## Hoxc10 (Homeobox protein Hox-C10), Mus musculus

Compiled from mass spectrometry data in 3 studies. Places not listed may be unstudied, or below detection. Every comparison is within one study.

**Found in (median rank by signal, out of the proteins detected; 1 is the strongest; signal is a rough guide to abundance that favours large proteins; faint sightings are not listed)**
• posterior presomitic mesoderm [#2000 of 7400 (1 study)]
• anterior presomitic mesoderm [#3200 of 7500 (1 study)]
• somites [#3600 of 7500 (1 study)]
• kidney [#4700 of 6800 (1 study)]
• C2C12 cells [#5000 of 7200 (1 study)]

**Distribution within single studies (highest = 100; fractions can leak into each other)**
• posterior presomitic mesoderm 100, anterior presomitic mesoderm 44, somites 31

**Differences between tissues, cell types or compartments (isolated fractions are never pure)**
• posterior PSM vs anterior PSM — Mus musculus — 2.2× higher (n=3)